Os02g0788400 (Eukaryotic translation initiation factor 3 subunit G), Oryza sativa [Q6K4P1]

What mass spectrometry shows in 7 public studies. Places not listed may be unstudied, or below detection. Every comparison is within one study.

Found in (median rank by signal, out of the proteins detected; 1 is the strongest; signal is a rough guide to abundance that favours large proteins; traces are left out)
cultured cells; no. 200 of 1900 (1 study)
leaf; no. 770 of 7700 (4 studies, 750 to 4100)
seed; no. 730 of 6000 (1 study)
shoot (Oryza sativa with Rhizoctonia solani); no. 970 of 4300 (1 study)
shoot; no. 1000 of 4300 (1 study)
seedling; no. 2300 of 4200 (1 study)